GOLGA3 – Uncharacterized protein, Gallus gallus [A0A3Q2U9M9]

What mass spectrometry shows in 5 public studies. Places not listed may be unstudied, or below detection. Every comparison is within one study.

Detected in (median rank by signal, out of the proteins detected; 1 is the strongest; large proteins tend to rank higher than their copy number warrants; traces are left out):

liver [rank 890 of 5300 (1 study)]
embryonic fibroblasts [rank 920 of 2300 (1 study)]
bursa of Fabricius (Gallus gallus with Reticuloendotheliosis virus) [rank 1400 of 5600 (1 study)]
DT40 cells [rank 1700 of 6100 (1 study)]
chondrogenic micromass culture [rank 2700 of 5900 (1 study)]

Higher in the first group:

chondrogenic micromass cultures from chicken embryonic limb bud chondroprogenitor cells; day 15 vs day 1 of chondrogenic culture: 3.4× (n=3)
chondrogenic micromass cultures from chicken embryonic limb bud chondroprogenitor cells; day 6 vs day 1 of chondrogenic culture: 2.3× (n=3)